Leishmania donovani ATP-binding cassette protein subfamily B, member 3, putative (LDBPK_323280)

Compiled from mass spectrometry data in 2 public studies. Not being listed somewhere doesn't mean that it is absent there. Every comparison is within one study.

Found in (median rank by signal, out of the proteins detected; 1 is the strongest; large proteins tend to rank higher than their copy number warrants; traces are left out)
- axenic amastigotes	#1700 of 2500 (1 study)
- cultured cells	#2800 of 5800 (2 studies, 2500 to 3000)

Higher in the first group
- 48 h putrescine starvation vs putrescine-supplemented 0 h [Leishmania donovani ornithine decarboxylase deletion (del-odc) promastigotes]: 1.6-fold (n=3)
- 48 h spermidine starvation vs spermidine-supplemented 0 h [Leishmania donovani spermidine synthase deletion (del-spdsyn) promastigotes]: 1.4-fold (n=3)